Nuclear receptor coactivator 4 (Ncoa4) in Rattus norvegicus

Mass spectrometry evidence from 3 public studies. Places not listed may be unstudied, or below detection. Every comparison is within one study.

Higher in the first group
• hippocampus of young (1.5-month-old) male rats | NHE6 knockout vs wild type | 1.3x (n=7)
• rat alveolar macrophage NR8383 cells | iE-DAP with CDX vs iE-DAP alone | 2.7x (n=4)

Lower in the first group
• membrane-enriched fraction of rat L6 myoblast cell line differentiated into myotubes | 1 day of differentiation vs undifferentiated myoblasts | 1.4x (n=3)
• membrane-enriched fraction of rat L6 myoblast cell line differentiated into myotubes | 3 days of differentiation vs undifferentiated myoblasts | 1.5x (n=3)